**mrpl-41 (Large ribosomal subunit protein mL41) in Caenorhabditis elegans**

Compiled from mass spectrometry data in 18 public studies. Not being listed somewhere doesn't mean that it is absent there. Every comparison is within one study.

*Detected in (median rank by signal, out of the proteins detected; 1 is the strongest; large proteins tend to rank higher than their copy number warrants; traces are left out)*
gonad  #1200 of 2500 (1 study)
whole animal  #1800 of 5000 (3 studies, 1600 to 2200)
L4 larva  #2000 of 6000 (1 study)
whole body  #1900 of 5200 (6 studies, 1600 to 2700)
whole organism  #1800 of 3800 (5 studies, 900 to 2400)
young adult  #2800 of 5400 (1 study)

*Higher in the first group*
GCN1 mutant vs wild type, young — polysome fraction of Caenorhabditis elegans — 1.7× (n=3)

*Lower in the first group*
adult day 12 vs adult day 2, both control RNAi — whole adult Caenorhabditis elegans worms fed E. coli HT115 — 1.5× (n=5)

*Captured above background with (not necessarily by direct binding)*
UV-crosslinked vs non-crosslinked oligo(dT) capture, wild type — oligo(dT) pull-downs from young adult wild-type Caenorhabditis elegans worms — quantified only in WT crosslinked (n=2)

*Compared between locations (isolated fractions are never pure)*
gonad vs intestine, single-worm tissue — Caenorhabditis elegans — 6× higher (n=6)
gonad vs intestine — Caenorhabditis elegans — 2.4× higher (n=3)